BcDNA:AT30027 (FI08349p) in Drosophila melanogaster [Q9VS03]

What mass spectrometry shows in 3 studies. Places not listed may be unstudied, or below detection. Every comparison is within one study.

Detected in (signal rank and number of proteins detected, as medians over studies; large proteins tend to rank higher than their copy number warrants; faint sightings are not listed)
testis: no. 550 of 5700 (1 study)
S2R+ cells: no. 2200 of 4200 (1 study)

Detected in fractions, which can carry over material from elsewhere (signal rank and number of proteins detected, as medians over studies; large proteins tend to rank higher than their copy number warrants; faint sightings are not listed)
S2 cells, lipid droplets: no. 500 of 4100 (1 study)

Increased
Fl(2)d knockdown vs lacZ control knockdown [Drosophila S2R+ cells]: 2.4× (n=4)
Virilizer knockdown vs lacZ control knockdown [Drosophila S2R+ cells]: 2.5× (n=4)